# Ixodes ricinus V5GZ29, putative transcriptional coactivator

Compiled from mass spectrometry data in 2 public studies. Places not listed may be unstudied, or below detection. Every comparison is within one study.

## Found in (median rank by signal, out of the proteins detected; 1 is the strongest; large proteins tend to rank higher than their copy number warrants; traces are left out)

• midgut  #250 of 930 (2 studies, 200 to 300)

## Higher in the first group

• midgut of adult female Ixodes ricinus ticks | 1 day of feeding vs unfed | 1.6-fold (n=3)
• midgut of adult female Ixodes ricinus ticks | 3 days of feeding vs unfed | 1.9-fold (n=3)
• midgut of adult female Ixodes ricinus ticks | 11 days after detachment vs unfed | 2-fold (n=3)